## FKBP10 (Peptidylprolyl isomerase) in Canis lupus

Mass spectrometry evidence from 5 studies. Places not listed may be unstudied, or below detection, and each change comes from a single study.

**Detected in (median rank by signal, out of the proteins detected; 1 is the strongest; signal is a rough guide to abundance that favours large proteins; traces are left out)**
endothelial colony-forming cells	no. 270 of 7200 (1 study)
SI-6 cells (Canis lupus familiaris with Influenza A virus)	no. 360 of 1300 (1 study)
MDCK cells (Canis lupus familiaris with Influenza A virus)	no. 380 of 1300 (1 study)
mammary tumor	no. 1100 of 2000 (1 study)

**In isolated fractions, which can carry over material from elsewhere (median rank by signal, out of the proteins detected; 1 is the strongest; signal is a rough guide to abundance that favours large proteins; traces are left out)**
adipose-derived mesenchymal stem cells, culture medium	no. 99 of 770 (1 study)

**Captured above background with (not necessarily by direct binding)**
claudin 14 pull-down vs GFP alone, in anti-GFP pull-downs from MDCK-C7 cells expressing tagged human claudins or GFP: 2.4× (n=4)
claudin 9 pull-down vs GFP alone, in anti-GFP pull-downs from MDCK-C7 cells expressing tagged human claudins or GFP: 2.5× (n=4)